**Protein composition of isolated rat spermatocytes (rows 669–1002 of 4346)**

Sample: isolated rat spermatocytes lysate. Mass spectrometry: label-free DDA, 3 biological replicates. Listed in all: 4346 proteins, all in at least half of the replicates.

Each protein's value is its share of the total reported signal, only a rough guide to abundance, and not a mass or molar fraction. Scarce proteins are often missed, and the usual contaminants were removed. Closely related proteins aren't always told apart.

* Eif2b4, Translation initiation factor eIF2B subunit delta  300 ppm
* Lta4h, Leukotriene A-4 hydrolase  300 ppm
* Phf2, PHD finger protein 2  300 ppm
* Crabp1, Cellular retinoic acid-binding protein 1  290 ppm
* Eif3h, Eukaryotic translation initiation factor 3 subunit H  290 ppm
* Acot9, Acyl-CoA thioesterase 9  290 ppm
* Shroom3, Shroom family member 3  290 ppm
* Strada, STE20-related kinase adapter protein alpha  290 ppm
* Stmn2, Stathmin-2  290 ppm
* Pycr2, Pyrroline-5-carboxylate reductase 2  290 ppm
* Armc12, Armadillo repeat-containing 12  290 ppm
* Ap3b1, AP-3 complex subunit beta  290 ppm
* Atp1a1, Sodium/potassium-transporting ATPase subunit alpha-1  290 ppm
* Q7M0F9, Aldehyde dehydrogenase (NAD), cytosolic  290 ppm
* Myef2, Myelin expression factor 2  290 ppm
* Adad1, Adenosine deaminase domain-containing protein 1  290 ppm
* Rpl11, Large ribosomal subunit protein uL5  290 ppm
* Fkbpl, FK506-binding protein-like  280 ppm
* Chchd6, MICOS complex subunit Mic25  280 ppm
* Cul9, Cullin 9  280 ppm
* Eloc, Elongin-C  280 ppm
* Dhps, Deoxyhypusine synthase  280 ppm
* Gsk3a, Glycogen synthase kinase-3 alpha  280 ppm
* Ccdc50, Coiled-coil domain-containing protein 50  280 ppm
* Strap, Serine-threonine kinase receptor-associated protein  280 ppm
* Cyb5r1, NADH-cytochrome b5 reductase  280 ppm
* Fahd2, Fumarylacetoacetate hydrolase domain-containing protein 2  280 ppm
* Atp5mg, ATP synthase F(0) complex subunit g, mitochondrial  280 ppm
* Hnrnpu, Heterogeneous nuclear ribonucleoprotein U  280 ppm
* Erlin1, ER lipid raft associated 1  280 ppm
* Col16a1, Collagen type XVI alpha 1 chain  280 ppm
* Acaca, Acetyl-CoA carboxylase 1  280 ppm
* Ndufb10, NADH:ubiquinone oxidoreductase subunit B10  280 ppm
* Tubb6, Tubulin beta chain  280 ppm
* Rack1, Small ribosomal subunit protein RACK1  280 ppm
* Sugp2, SURP and G patch domain-containing 2  280 ppm
* Ccdc13, Coiled-coil domain-containing 13  280 ppm
* Rab3gap2, Rab3 GTPase-activating protein non-catalytic subunit  270 ppm
* Pex14, Peroxisomal membrane protein PEX14  270 ppm
* Dctn3, Dynactin subunit 3  270 ppm
* Lypd4, Ly6/Plaur domain-containing 4  270 ppm
* Blmh, Bleomycin hydrolase  270 ppm
* Cul1, Cul1 protein  270 ppm
* Actl7b, Actin-like protein 7B  270 ppm
* Cops8, COP9 signalosome complex subunit 8  270 ppm
* Eci1, Enoyl-CoA delta isomerase 1, mitochondrial  270 ppm
* Psme4, Proteasome activator subunit 4  270 ppm
* Ube2o, Ubiquitin-conjugating enzyme E2O  270 ppm
* Otub2, OTU deubiquitinase, ubiquitin aldehyde-binding 2  270 ppm
* Dnajc11, DnaJ (Hsp40) homolog, subfamily C, member 11  270 ppm
* Naca, Nascent polypeptide-associated complex alpha subunit  270 ppm
* Cep131, 5-azacytidine induced gene 1 (Predicted), isoform CRA_a  270 ppm
* Tmf1, RCG56136, isoform CRA_a  270 ppm
* Rps3, Small ribosomal subunit protein uS3  270 ppm
* Camk4, Calcium/calmodulin-dependent protein kinase type IV  270 ppm
* Dhx9, DEAH (Asp-Glu-Ala-His) box polypeptide 9 (Predicted)  270 ppm
* Rab35, Ras-related protein Rab-35  260 ppm
* Supt5h, Transcription elongation factor SPT5  260 ppm
* Atxn10, Ataxin-10  260 ppm
* Ikbkap, Elongator complex protein 1  260 ppm
* Tex33, LOC686841 protein  260 ppm
* Armc8, Armc8 protein  260 ppm
* Sf3b3, Splicing factor 3b, subunit 3  260 ppm
* Pafah1b2, Platelet-activating factor acetylhydrolase IB subunit alpha2  260 ppm
* A0A0G2K2F6, Uncharacterized protein  260 ppm
* Uba1, Ubiquitin-like modifier-activating enzyme 1  260 ppm
* Glod4, Glyoxalase domain-containing protein 4  260 ppm
* Hsf5, Heat shock transcription factor 5  260 ppm
* Mtx2, Metaxin 2  260 ppm
* Armc3, Armadillo repeat-containing 3  260 ppm
* Tmed7, Transmembrane emp24 domain-containing protein 7  260 ppm
* Myh10, Myosin, heavy polypeptide 10, non-muscle, isoform CRA_b  260 ppm
* Snx2, Sorting nexin 2  260 ppm
* Usp8, Ubiquitin specific protease 8 (Predicted)  250 ppm
* Pgm1, Pgm1 protein  250 ppm
* Arl3, ADP-ribosylation factor-like protein 3  250 ppm
* Mtx1, Metaxin 1  250 ppm
* Mapk3, Mitogen-activated protein kinase 3  250 ppm
* Rab15, Ras-related protein Rab-15  250 ppm
* Wbp11, WW domain-binding protein 11  250 ppm
* Bdh1, 3-hydroxybutyrate dehydrogenase, type 1, isoform CRA_a  250 ppm
* Rpl34, 60S ribosomal protein L34  250 ppm
* Prpf8, Pre-mRNA processing factor 8, isoform CRA_a  250 ppm
* Spata5, Spermatogenesis-associated 5  250 ppm
* Cops7a, COP9 signalosome subunit 7A  250 ppm
* Arl8b, ADP-ribosylation factor-like protein 8B  250 ppm
* Ubxn4, UBX domain-containing protein 4  250 ppm
* Ppm1g, Protein phosphatase 1G  250 ppm
* Rab6a, Ras-related protein Rab-6A  250 ppm
* Gfm1, Elongation factor G, mitochondrial  250 ppm
* Ogdh, 2-oxoglutarate dehydrogenase complex component E1  250 ppm
* Hacl1, 2-hydroxyacyl-CoA lyase 1  250 ppm
* Ywhaq, 14-3-3 protein theta  250 ppm
* RSA-14-44, RSA-14-44 protein  250 ppm
* Rab10, RAB10, member RAS oncogene family  250 ppm
* Impdh2, Inosine-5'-monophosphate dehydrogenase 2  250 ppm
* Faf2, FAS-associated factor 2  250 ppm
* Xpo7, Exportin 7  240 ppm
* Top2a, DNA topoisomerase 2  240 ppm
* Aldh18a1, Aldehyde dehydrogenase 18 family, member A1  240 ppm
* Smg9, Nonsense-mediated mRNA decay factor SMG9  240 ppm
* Hsd17b8, (3R)-3-hydroxyacyl-CoA dehydrogenase  240 ppm
* Calm1, Calmodulin-1  240 ppm
* Spryd4, SPRY domain-containing protein 4  240 ppm
* Abat, 4-aminobutyrate aminotransferase, mitochondrial  240 ppm
* Rtn1, Reticulon  240 ppm
* Rab33b, RAB33B, member RAS oncogene family  240 ppm
* Vamp3, Vesicle-associated membrane protein 3  240 ppm
* Pmpcb, Mitochondrial-processing peptidase subunit beta  240 ppm
* Dnah17, Dynein, axonemal, heavy chain 17  240 ppm
* Napg, NSF attachment protein gamma  240 ppm
* Ccin, Calicin  240 ppm
* Ndufa6, NADH dehydrogenase [ubiquinone] 1 alpha subcomplex subunit 6  240 ppm
* Sh3kbp1, SH3 domain-containing kinase-binding protein 1  240 ppm
* Golga4, Golgin subfamily A member 4  240 ppm
* Gapvd1, GTPase-activating protein and VPS9 domains 1  240 ppm
* Fam49b, Fam49b protein  230 ppm
* Sccpdh, Saccharopine dehydrogenase-like oxidoreductase  230 ppm
* Carmil1, Uncharacterized protein  230 ppm
* Chchd3, MICOS complex subunit  230 ppm
* Glo1, Lactoylglutathione lyase  230 ppm
* Syce1l, Synaptonemal complex central element protein 1-like  230 ppm
* Got1, Aspartate aminotransferase, cytoplasmic  230 ppm
* Pnpt1, Polyribonucleotide nucleotidyltransferase 1  230 ppm
* Nap1l4, Nucleosome assembly protein 1-like 4  230 ppm
* Flnb, Filamin B  230 ppm
* Dynlrb2, Dynein light chain roadblock  230 ppm
* Erp44  230 ppm
* Nup210l, Nucleoporin 210-like  230 ppm
* Rps24, 40S ribosomal protein S24  230 ppm
* Hdlbp, High density lipoprotein binding protein (Vigilin)  230 ppm
* Ndufa2, NADH dehydrogenase [ubiquinone] 1 alpha subcomplex subunit 2  230 ppm
* Bsg, Basigin  230 ppm
* Oxr1, Oxidation resistance protein 1  230 ppm
* Trip12, E3 ubiquitin-protein ligase TRIP12  220 ppm
* Golga5, Golgi autoantigen, golgin subfamily a, 5, isoform CRA_a  220 ppm
* Ndufb4, NADH:ubiquinone oxidoreductase subunit B4  220 ppm
* Baz1a, Bromodomain adjacent to zinc finger domain, 1A  220 ppm
* Lamp2, Lysosome-associated membrane glycoprotein 2  220 ppm
* Dpp3, Dipeptidyl peptidase 3  220 ppm
* Ptgr2, Prostaglandin reductase 2  220 ppm
* Gorasp2, Golgi reassembly stacking protein 2  220 ppm
* Cog7, Conserved oligomeric Golgi complex subunit 7  220 ppm
* Txnrd1, Thioredoxin reductase 1, cytoplasmic  220 ppm
* Adam32, ADAM metallopeptidase domain 32  220 ppm
* Ccar1, Cell division cycle and apoptosis regulator 1  220 ppm
* Pmpca, Mitochondrial-processing peptidase subunit alpha  220 ppm
* Eif5b, Eukaryotic translation initiation factor 5B  220 ppm
* Poldip3, DNA polymerase delta-interacting protein 3  220 ppm
* Ccdc136, Coiled-coil domain-containing 136  220 ppm
* Aldh1a2, Retinal dehydrogenase 2  220 ppm
* Huwe1, E3 ubiquitin-protein ligase HUWE1  220 ppm
* Ttll12, Tubulin tyrosine ligase-like 12  220 ppm
* Fis1, Mitochondrial fission 1 protein  220 ppm
* Serpinb6, Serine (Or cysteine) peptidase inhibitor, clade B, member 6a  220 ppm
* Npm1, Nucleophosmin  220 ppm
* Fdps, Farnesyl pyrophosphate synthase  220 ppm
* RGD1310127, Similar to cDNA sequence BC017158  220 ppm
* Sox30, Transcription factor SOX-30  220 ppm
* Hmgb1, High mobility group box 1  220 ppm
* Fbxw9, F-box and WD repeat domain-containing 9  220 ppm
* Ppp2r1a, Protein phosphatase 2 (Formerly 2A), regulatory subunit A (PR 65), alpha isoform, isoform CRA_a  220 ppm
* Nucb1, Nucleobindin-1  220 ppm
* Rpap3, RNA polymerase II-associated protein 3  210 ppm
* Smarca5, SWI/SNF related, matrix associated, actin dependent regulator of chromatin, subfamily a, member 5 (Predicted), isoform CRA_a  210 ppm
* Myh9, Myosin, heavy polypeptide 9, non-muscle  210 ppm
* Ms4a14, Membrane spanning 4-domains A14  210 ppm
* Aimp2, Aminoacyl tRNA synthase complex-interacting multifunctional protein 2  210 ppm
* Sacm1l, Phosphatidylinositol-3-phosphatase SAC1  210 ppm
* Eif4a3, Eukaryotic initiation factor 4A-III  210 ppm
* Pdcd10, Programmed cell death protein 10  210 ppm
* Prpf40a, Pre-mRNA processing factor 40 homolog A (Yeast) (Predicted)  210 ppm
* Usp9y, Ubiquitin-specific peptidase 9, Y-linked  210 ppm
* Gstm4, Glutathione S-transferase Mu 4  210 ppm
* Pc, Pyruvate carboxylase, mitochondrial  210 ppm
* Glud1, Glutamate dehydrogenase 1, mitochondrial  210 ppm
* Gstp1, Glutathione S-transferase pi  210 ppm
* CU059_RAT, UPF0769 protein C21orf59 homolog  210 ppm
* Lman1, Protein ERGIC-53  210 ppm
* Gart, Trifunctional purine biosynthetic protein adenosine-3  210 ppm
* Etfa, Electron transfer flavoprotein subunit alpha, mitochondrial  210 ppm
* Ywhah, 14-3-3 protein eta  210 ppm
* Ncl, Nucleolin  210 ppm
* Acin1, Apoptotic chromatin condensation inducer 1  210 ppm
* Arpc3, Actin-related protein 2/3 complex subunit 3  210 ppm
* Mgat4d, Alpha-1,3-mannosyl-glycoprotein 4-beta-N-acetylglucosaminyltransferase-like protein MGAT4D  210 ppm
* Pdcl2, Phosducin-like 2  210 ppm
* Gnl1, Guanine nucleotide-binding protein-like 1  210 ppm
* Gapdh, Glyceraldehyde-3-phosphate dehydrogenase  210 ppm
* Ak7, Adenylate kinase 7  210 ppm
* Ddt, D-dopachrome tautomerase  210 ppm
* Bcap31, B-cell receptor-associated protein 31  210 ppm
* Pgd, 6-phosphogluconate dehydrogenase, decarboxylating  210 ppm
* Adh5, Alcohol dehydrogenase class-3  210 ppm
* Eif6, Eukaryotic translation initiation factor 6  210 ppm
* Arl1, ADP-ribosylation factor-like protein 1  210 ppm
* Ift140, Intraflagellar transport 140  200 ppm
* Iah1, Hypertrophic agonist responsive protein B64, isoform CRA_b  200 ppm
* Stt3a, Serine/threonine-protein kinase Chk1  200 ppm
* Pfdn2, Prefoldin subunit 2  200 ppm
* Ttc12, Tetratricopeptide repeat domain 12  200 ppm
* Tmed2, Transmembrane emp24 domain-containing protein 2  200 ppm
* Cog5, Component of oligomeric golgi complex 5  200 ppm
* Psma8, Proteasome subunit alpha type  200 ppm
* Scyl2, SCY1-like pseudokinase 2  200 ppm
* Vim, Vimentin  200 ppm
* Bin2, Bridging integrator 2  200 ppm
* Cluh, Clustered mitochondria protein homolog  200 ppm
* Eif2a, Eukaryotic translation initiation factor 2A  200 ppm
* LOC100912618, Ubiquitin-conjugating enzyme E2 variant 1-like  200 ppm
* Golga2, Golgin subfamily A member 2  200 ppm
* Stub1, E3 ubiquitin-protein ligase CHIP  200 ppm
* Pepd, Xaa-Pro dipeptidase  200 ppm
* Mapre3, Microtubule-associated protein RP/EB family member 3  200 ppm
* Txndc2, Thioredoxin domain-containing protein 2  200 ppm
* Ube2v2, Ubiquitin-conjugating enzyme E2 variant 2  200 ppm
* Ghitm, Growth hormone-inducible transmembrane protein  200 ppm
* Tln1, RCG55135, isoform CRA_b  200 ppm
* Tmx1, Thioredoxin domain containing 1  200 ppm
* Dad1, Dolichyl-diphosphooligosaccharide--protein glycosyltransferase subunit DAD1  200 ppm
* Nup205, Nucleoporin 205  200 ppm
* MGC95210, Hypothetical LOC287798  200 ppm
* Ggn, Gametogenetin  200 ppm
* Capn11, Calpain 11  200 ppm
* Upf1, UPF1, RNA helicase and ATPase  200 ppm
* Fth1, Ferritin  200 ppm
* Eefsec, Eefsec protein  190 ppm
* Rpl35, Large ribosomal subunit protein uL29  190 ppm
* Elavl1, ELAV-like protein 1  190 ppm
* Timm50, RCG54610, isoform CRA_a  190 ppm
* Hemgn, Hemogen  190 ppm
* Rpl36, 60S ribosomal protein L36  190 ppm
* Kif9, Kinesin-like protein  190 ppm
* Cdc34, Cell division cycle 34  190 ppm
* Herc4, Probable E3 ubiquitin-protein ligase HERC4  190 ppm
* Ppp6c, Serine/threonine-protein phosphatase 6 catalytic subunit  190 ppm
* Khsrp, Far upstream element-binding protein 2  190 ppm
* Tbc1d21, TBC1 domain family, member 21  190 ppm
* Hnrnpf, Heterogeneous nuclear ribonucleoprotein F  190 ppm
* Nomo1, Nodal modulator 1  190 ppm
* Eif2s1, Eukaryotic translation initiation factor 2 subunit 1  190 ppm
* Uchl5, Ubiquitin C-terminal hydrolase L5  190 ppm
* Itpa, Inosine triphosphate pyrophosphatase  190 ppm
* Wbp2, WW domain binding protein 2, isoform CRA_b  190 ppm
* Gtse1, G-2 and S-phase-expressed 1  190 ppm
* Srsf1, RCG34610, isoform CRA_c  190 ppm
* Rai14, Ankycorbin  190 ppm
* Pdcd4, Programmed cell death 4  190 ppm
* Rbm14, RCG48334, isoform CRA_e  190 ppm
* Coq7, 5-demethoxyubiquinone hydroxylase, mitochondrial  190 ppm
* Mta1, Metastasis-associated protein MTA1  190 ppm
* Rpl3, Large ribosomal subunit protein uL3  190 ppm
* Ddx5, DEAD (Asp-Glu-Ala-Asp) box polypeptide 5  190 ppm
* Dnm2, Dynamin-2  190 ppm
* LOC102553386, SUMO-conjugating enzyme  190 ppm
* Nfs1, Cysteine desulfurase  190 ppm
* Ndufv2, NADH dehydrogenase [ubiquinone] flavoprotein 2, mitochondrial  190 ppm
* Cbl, Cbl proto-oncogene  180 ppm
* Gkap1, G kinase-anchoring protein 1  180 ppm
* Stoml2, Stomatin-like protein 2, mitochondrial  180 ppm
* Nsf, Vesicle-fusing ATPase  180 ppm
* Mta2, Metastasis-associated 1 family, member 2  180 ppm
* Acrbp, Acrosin-binding protein  180 ppm
* Oxct1, Succinyl-CoA:3-ketoacid coenzyme A transferase 1, mitochondrial  180 ppm
* Gapdhs, Glyceraldehyde-3-phosphate dehydrogenase, testis-specific  180 ppm
* Snx1, Sorting nexin-1  180 ppm
* Nck1, Nck1 protein  180 ppm
* Gm14569, KIAA1210 homolog  180 ppm
* Nek1, NIMA-related kinase 1  180 ppm
* Cab39, Calcium-binding protein 39  180 ppm
* Ranbp17, RAN-binding protein 17  180 ppm
* Cyb5b, Cytochrome b5 type B  180 ppm
* Pttg1, Pituitary tumor-transforming 1, isoform CRA_b  180 ppm
* Tubb4a, Tubulin beta chain  180 ppm
* Rbbp6, RB-binding protein 6, ubiquitin ligase  180 ppm
* Fam71b, Protein FAM71B  180 ppm
* Mark2, Non-specific serine/threonine protein kinase  180 ppm
* Myo6, Myosin VI  180 ppm
* Umps, Uridine monophosphate synthetase  180 ppm
* Tmed9, Transmembrane emp24 domain-containing protein 9  180 ppm
* Spaca1, Similar to RIKEN cDNA 4930540L03 (Predicted)  180 ppm
* Map4, Microtubule-associated protein  180 ppm
* Dbnl, Drebrin-like protein  180 ppm
* Raly, RALY heterogeneous nuclear ribonucleoprotein  180 ppm
* Abcf3, ATP-binding cassette sub-family F member 3  180 ppm
* Dnajb1, DnaJ (Hsp40) homolog, subfamily B, member 1 (Predicted), isoform CRA_b  180 ppm
* Rpl12, RCG45615, isoform CRA_a  180 ppm
* Eif4a1, Eukaryotic translation initiation factor 4A1  180 ppm
* Cab39l, Calcium binding protein 39-like  170 ppm
* Arpc2, Arp2/3 complex 34 kDa subunit  170 ppm
* Reep6, Receptor expression-enhancing protein 6  170 ppm
* Dctn4, Dctn4 protein  170 ppm
* Eif4g3, Eukaryotic translation initiation factor 4 gamma, 3  170 ppm
* Arf5, ADP-ribosylation factor 5  170 ppm
* Cog1, Cog1 protein  170 ppm
* Tbcel, Tubulin-specific chaperone cofactor E-like protein  170 ppm
* Tbc1d15, TBC1 domain family, member 15  170 ppm
* Tcfl5, Transcription factor-like 5  170 ppm
* Syngr2, Synaptogyrin-2  170 ppm
* Aplp2, Amyloid beta precursor like protein 2  170 ppm
* Ctsd, Cathepsin D  170 ppm
* Cycs, Cytochrome c, somatic  170 ppm
* Btf3, Transcription factor BTF3  170 ppm
* Akr1b8  170 ppm
* Syngr4, Synaptogyrin  170 ppm
* Trappc11, Trafficking protein particle complex 11  170 ppm
* Aldh1a1, Aldehyde dehydrogenase 1A1  170 ppm
* Ublcp1, Ubiquitin-like domain-containing CTD phosphatase 1  170 ppm
* Ppp3cc, Serine/threonine-protein phosphatase  170 ppm
* Adrm1, Proteasomal ubiquitin receptor ADRM1  170 ppm
* Etfdh, Electron transfer flavoprotein-ubiquinone oxidoreductase, mitochondrial  170 ppm
* Dnah6, Dynein, axonemal, heavy chain 6  170 ppm
* Ddx46, Probable ATP-dependent RNA helicase DDX46  170 ppm
* Twf1, Twinfilin-1  170 ppm
* Slmap, Sarcolemmal membrane-associated protein  170 ppm
* Cstf2t, Cleavage stimulation factor, 3' pre-RNA subunit 2, tau  170 ppm
* Cst8, Cystatin  170 ppm
* Ddah1, N(G),N(G)-dimethylarginine dimethylaminohydrolase 1  170 ppm
* Ndufb6, NADH dehydrogenase (Ubiquinone) 1 beta subcomplex, 6 (Predicted)  170 ppm
* Sec61b, Protein transport protein Sec61 subunit beta  170 ppm
* Katnb1, Katnb1 protein  170 ppm
* Glt8d1, Glycosyltransferase 8 domain-containing protein 1  170 ppm
* RGD1307235, Similar to RIKEN cDNA 2310035C23  170 ppm
* Pitrm1, Pitrilysin metallopeptidase 1  170 ppm
* Fam71a, Family with sequence similarity 71, member A  170 ppm
* Cfl2, Cofilin 2  160 ppm
* Csnk1a1, Casein kinase 1, alpha 1, isoform CRA_d  160 ppm
* Ift57, Intraflagellar transport 57  160 ppm
* Akap13, A-kinase anchor protein 13  160 ppm
* RGD1310209, Endosome-lysosome associated apoptosis and autophagy regulator 1  160 ppm
* LOC100911881, Chitinase domain-containing protein 1  160 ppm
* Acadvl, Acyl-Coenzyme A dehydrogenase, very long chain  160 ppm
* Acbd3, Acyl-Coenzyme A binding domain containing 3  160 ppm
* Psmd6, Proteasome (Prosome, macropain) 26S subunit, non-ATPase, 6  160 ppm